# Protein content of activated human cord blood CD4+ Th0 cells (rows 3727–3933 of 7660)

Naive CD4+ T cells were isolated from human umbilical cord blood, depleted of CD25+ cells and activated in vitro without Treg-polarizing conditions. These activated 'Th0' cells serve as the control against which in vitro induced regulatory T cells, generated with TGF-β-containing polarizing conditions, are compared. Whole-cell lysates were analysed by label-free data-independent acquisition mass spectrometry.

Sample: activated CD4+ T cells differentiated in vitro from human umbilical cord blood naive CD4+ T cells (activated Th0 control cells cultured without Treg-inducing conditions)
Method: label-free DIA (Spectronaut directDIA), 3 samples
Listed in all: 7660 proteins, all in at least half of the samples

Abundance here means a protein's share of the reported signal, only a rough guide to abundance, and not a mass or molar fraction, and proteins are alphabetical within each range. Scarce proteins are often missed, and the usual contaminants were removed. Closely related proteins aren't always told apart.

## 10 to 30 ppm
symbol	protein
AFG2B	ATPase family gene 2 protein homolog B
AHRR	Aryl hydrocarbon receptor repressor
AKAP9	A-kinase anchor protein 9
ALCAM	CD166 antigen
ANKRD17	Ankyrin repeat domain-containing protein 17
ANKZF1	tRNA endonuclease ANKZF1
APOL6	Apolipoprotein L6
ARHGAP45	Rho GTPase-activating protein 45
ATF7	Cyclic AMP-dependent transcription factor ATF-7
ATG9A	Autophagy-related protein 9A
B4GALT7	Beta-1,4-galactosyltransferase 7
BAG5	BAG family molecular chaperone regulator 5
BORCS6	BLOC-1-related complex subunit 6
C2CD5	C2 domain-containing protein 5
CCNB1	G2/mitotic-specific cyclin-B1
CDK5RAP2	CDK5 regulatory subunit-associated protein 2
CDV3	Protein CDV3 homolog
CENPN	Centromere protein N
CHST2	Carbohydrate sulfotransferase 2
CIR1	Corepressor interacting with RBPJ 1
CNOT10	CCR4-NOT transcription complex subunit 10
CNOT7	CCR4-NOT transcription complex subunit 7
COPS6	COP9 signalosome complex subunit 6
COQ7	NADPH-dependent 3-demethoxyubiquinone 3-hydroxylase, mitochondrial
DCPS	m7GpppX diphosphatase
DCTN3	Dynactin subunit 3
DEAF1	Deformed epidermal autoregulatory factor 1 homolog
DENND2D	DENN domain-containing protein 2D
DGUOK	Deoxyguanosine kinase, mitochondrial
DIPK2A	Divergent protein kinase domain 2A
DUS2	tRNA-dihydrouridine(20) synthase [NAD(P)+]-like
EIF4A2	Eukaryotic initiation factor 4A-II
EIF4E2	Eukaryotic translation initiation factor 4E type 2
FPGS	Folylpolyglutamate synthase, mitochondrial
GIMAP4	GTPase IMAP family member 4
GPATCH4	G patch domain-containing protein 4
GTPBP1	GTP-binding protein 1
GUF1	Translation factor GUF1, mitochondrial
HBS1L	HBS1-like protein
ICMT	Protein-S-isoprenylcysteine O-methyltransferase
IDE	Insulin-degrading enzyme
IKZF2	Zinc finger protein Helios
INPP5D	Phosphatidylinositol 3,4,5-trisphosphate 5-phosphatase 1
IPO9	Importin-9
ISOC1	Isochorismatase domain-containing protein 1
KCTD5	BTB/POZ domain-containing protein KCTD5
KDM1B	Lysine-specific histone demethylase 2
KDM6A	Lysine-specific demethylase 6A
LANCL1	Glutathione S-transferase LANCL1
LRP10	Low-density lipoprotein receptor-related protein 10
MACO1	Macoilin
MAP3K11	Mitogen-activated protein kinase kinase kinase 11
MCM10	Protein MCM10 homolog
MCRS1	Microspherule protein 1
MED20	Mediator of RNA polymerase II transcription subunit 20
MGAT5	Alpha-1,6-mannosylglycoprotein 6-beta-N-acetylglucosaminyltransferase A
MIEF1	Mitochondrial dynamics protein MIEF1
MRGBP	MRG/MORF4L-binding protein
MTERF4	Transcription termination factor 4, mitochondrial
MTO1	5-taurinomethyluridine-[tRNA] synthase subunit MTO1, mitochondrial
MTPN	Myotrophin
MYO18A	Unconventional myosin-XVIIIa
NAGA	Alpha-N-acetylgalactosaminidase
NAGK	N-acetyl-D-glucosamine kinase
NELFCD	Negative elongation factor C/D
NIF3L1	NIF3-like protein 1
NKAPD1	Uncharacterized protein NKAPD1
NMD3	60S ribosomal export protein NMD3
NRDE2	Nuclear exosome regulator NRDE2
NSD1	Histone-lysine N-methyltransferase, H3 lysine-36 specific
NUDT1	Oxidized purine nucleoside triphosphate hydrolase
NUDT8	Mitochondrial coenzyme A diphosphatase NUDT8
OXSR1	Serine/threonine-protein kinase OSR1
PDE6D	Retinal rod rhodopsin-sensitive cGMP 3',5'-cyclic phosphodiesterase subunit delta
PECAM1	Platelet endothelial cell adhesion molecule
PHF10	PHD finger protein 10
PIGG	GPI ethanolamine phosphate transferase 2, catalytic subunit
PIGO	GPI ethanolamine phosphate transferase 3, catalytic subunit
PNPO	Pyridoxine-5'-phosphate oxidase
POP4	Ribonuclease P protein subunit p29
PRKAG1	5'-AMP-activated protein kinase subunit gamma-1
PTRH1	Peptidyl-tRNA hydrolase
PYGB	Glycogen phosphorylase, brain form
RAB3GAP1	Rab3 GTPase-activating protein catalytic subunit
RCN2	Reticulocalbin-2
RHOH	Rho-related GTP-binding protein RhoH
RIDA	2-iminobutanoate/2-iminopropanoate deaminase
RMI2	RecQ-mediated genome instability protein 2
RNF20	E3 ubiquitin-protein ligase BRE1A
RNF40	E3 ubiquitin-protein ligase BRE1B
RNPC3	RNA-binding region-containing protein 3
RPP30	Ribonuclease P protein subunit p30
RPTOR	Regulatory-associated protein of mTOR
RUFY1	RUN and FYVE domain-containing protein 1
SC5D	Lathosterol oxidase
SEMA7A	Semaphorin-7A
SLC39A10	Zinc transporter ZIP10
SLF2	SMC5-SMC6 complex localization factor protein 2
STAT5B	Signal transducer and activator of transcription 5B
STAT6	Signal transducer and activator of transcription 6
TBC1D5	TBC1 domain family member 5
TBCB	Tubulin-folding cofactor B
TCEA2	Transcription elongation factor A protein 2
TGFBR2	TGF-beta receptor type-2
TM7SF2	Delta(14)-sterol reductase TM7SF2
TMPPE	Transmembrane protein with metallophosphoesterase domain
TRIM41	E3 ubiquitin-protein ligase TRIM41
TXNDC15	Thioredoxin domain-containing protein 15
TXNDC17	Thioredoxin domain-containing protein 17
USP42	Ubiquitin carboxyl-terminal hydrolase 42
VPS26B	Vacuolar protein sorting-associated protein 26B
WRNIP1	ATPase WRNIP1
YBEY	Endoribonuclease YbeY
YJU2	Splicing factor YJU2
YKT6	Synaptobrevin homolog YKT6
ZBTB7A	Zinc finger and BTB domain-containing protein 7A
ZDHHC6	Palmitoyltransferase ZDHHC6
ZNF580	Zinc finger protein 580

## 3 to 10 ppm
symbol	protein_name
ADCY7	Adenylate cyclase type 7
AGFG1	Arf-GAP domain and FG repeat-containing protein 1
AP1S1	AP-1 complex subunit sigma-1A
ARNT	Aryl hydrocarbon receptor nuclear translocator
ATP6V1D	V-type proton ATPase subunit D
BCL7B	B-cell CLL/lymphoma 7 protein family member B
BORCS5	BLOC-1-related complex subunit 5
CAPG	Macrophage-capping protein
CDC6	Cell division control protein 6 homolog
CDK6	Cyclin-dependent kinase 6
CEP120	Centrosomal protein of 120 kDa
CHTF18	Chromosome transmission fidelity protein 18 homolog
CLK1	Dual specificity protein kinase CLK1
CNOT11	CCR4-NOT transcription complex subunit 11
COX10	Protoheme IX farnesyltransferase, mitochondrial
DSN1	Kinetochore-associated protein DSN1 homolog
DYNC1I2	Cytoplasmic dynein 1 intermediate chain 2
DYNC1LI1	Cytoplasmic dynein 1 light intermediate chain 1
EIF1AX	Eukaryotic translation initiation factor 1A, X-chromosomal
EIF2B5	Translation initiation factor eIF2B subunit epsilon
FAM178B	Protein FAM178B
FASTKD1	FAST kinase domain-containing protein 1, mitochondrial
FKRP	Ribitol 5-phosphate transferase FKRP
FLI1	Friend leukemia integration 1 transcription factor
FOXP3	Forkhead box protein P3
FURIN	Furin
GBA1	Lysosomal acid glucosylceramidase
GEMIN4	Gem-associated protein 4
GINS2	DNA replication complex GINS protein PSF2
GRK6	G protein-coupled receptor kinase 6
HLTF	Helicase-like transcription factor
HTATSF1	17S U2 SnRNP complex component HTATSF1
ICE2	Little elongation complex subunit 2
INTS14	Integrator complex subunit 14
ISCA1	Iron-sulfur cluster assembly 1 homolog, mitochondrial
KCNA3	Potassium voltage-gated channel subfamily A member 3
KCNN4	Intermediate conductance calcium-activated potassium channel protein 4
LACTB2	Endoribonuclease LACTB2
LRIG1	Leucine-rich repeats and immunoglobulin-like domains protein 1
LSM12	Protein LSM12
MARK2	Serine/threonine-protein kinase MARK2
MIB1	E3 ubiquitin-protein ligase MIB1
MRPL32	Large ribosomal subunit protein bL32m
MYO1B	Unconventional myosin-Ib
NDE1	Nuclear distribution protein nudE homolog 1
OSBPL3	Oxysterol-binding protein-related protein 3
PCGF6	Polycomb group RING finger protein 6
PLOD1	Procollagen-lysine,2-oxoglutarate 5-dioxygenase 1
PMF1	Polyamine-modulated factor 1
POM121	Nuclear envelope pore membrane protein POM 121
PRCC	Proline-rich protein PRCC
PRIM1	DNA primase small subunit
PRRC1	Protein PRRC1
PTPA	Serine/threonine-protein phosphatase 2A activator
RAB4A	Ras-related protein Rab-4A
RALBP1	RalA-binding protein 1
RNPEP	Aminopeptidase B
RPAP3	RNA polymerase II-associated protein 3
RPIA	Ribose-5-phosphate isomerase
RSU1	Ras suppressor protein 1
RTF1	RNA polymerase-associated protein RTF1 homolog
SAE1	SUMO-activating enzyme subunit 1
SAR1B	Small COPII coat GTPase SAR1B
SCYL1	N-terminal kinase-like protein
SELENOS	Selenoprotein S
SETX	Probable helicase senataxin
SH3BP1	SH3 domain-binding protein 1
SH3GL1	Endophilin-A2
SIPA1L1	Signal-induced proliferation-associated 1-like protein 1
SLC12A9	Solute carrier family 12 member 9
SLC25A38	Mitochondrial glycine transporter
SLC41A3	Solute carrier family 41 member 3
SUV39H2	Histone-lysine N-methyltransferase SUV39H2
TBC1D10B	TBC1 domain family member 10B
TGS1	Trimethylguanosine synthase
THAP11	THAP domain-containing protein 11
TINF2	TERF1-interacting nuclear factor 2
TMEM131	Transmembrane protein 131
TMEM167B	Protein kish-B
TMEM19	Transmembrane protein 19
TNFSF10	Tumor necrosis factor ligand superfamily member 10
TTC7A	Tetratricopeptide repeat protein 7A
TUBGCP2	Gamma-tubulin complex component 2
TUBGCP3	Gamma-tubulin complex component 3
UBQLN2	Ubiquilin-2
VCL	Vinculin
VMP1	Vacuole membrane protein 1
ZNF143	Zinc finger protein 143
ZNF644	Zinc finger protein 644